**Pseudomonas aeruginosa secF – Protein translocase subunit SecF**

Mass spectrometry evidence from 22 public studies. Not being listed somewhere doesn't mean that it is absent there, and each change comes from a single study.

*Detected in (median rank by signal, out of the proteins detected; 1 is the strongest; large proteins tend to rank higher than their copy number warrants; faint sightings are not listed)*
  cultured cells (Pseudomonas aeruginosa with Pseudomonas phage WCHPA-P1)  rank 440 of 3400 (1 study)
  intracellular in epithelial cells (Pseudomonas aeruginosa with Homo sapiens)  rank 580 of 4200 (1 study)
  cultured cells (Pseudomonas aeruginosa with Pseudomonas phage phiKZ)  rank 650 of 3000 (2 studies, 490 to 820)
  cultured cells  rank 830 of 2700 (17 studies, middle half 560 to 1200)
  pellicle biofilm  rank 1200 of 1800 (1 study)

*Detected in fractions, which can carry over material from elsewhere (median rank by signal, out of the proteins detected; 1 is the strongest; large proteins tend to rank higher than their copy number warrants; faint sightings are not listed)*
  cultured cells, membranes  rank 320 of 3600 (1 study)
  cultured cells, extracellular vesicles  rank 300 of 1500 (2 studies, 260 to 340)

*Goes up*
  carbenicillin (4 h) vs untreated 4 h control — Pseudomonas aeruginosa clinical isolate LESB58 grown in cation-adjusted Mueller-Hinton broth — 2.1× (n=4)
  oxaborole-resistant mutant 5 vs wild type — Pseudomonas aeruginosa cultured in LB medium to early stationary phase — 2.2× (n=4)
  oxaborole-resistant mutant 7 vs wild type — Pseudomonas aeruginosa cultured in LB medium to early stationary phase — 2.2× (n=4)
  oxaborole-resistant mutant 10 vs wild type — Pseudomonas aeruginosa cultured in LB medium to early stationary phase — 2.9× (n=4)
  oxaborole-resistant mutant 11 vs wild type — Pseudomonas aeruginosa cultured in LB medium to early stationary phase — 3.1× (n=4)
  nutrient-replete growth vs 48 h nitrogen starvation — Pseudomonas aeruginosa UCBPP-PA14 cells in MOPS minimal medium — 1.5× (n=4)

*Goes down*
  hydrogen peroxide (2 h) vs untreated 2 h control — Pseudomonas aeruginosa clinical isolate LESB58 grown in cation-adjusted Mueller-Hinton broth — 1.6× (n=4)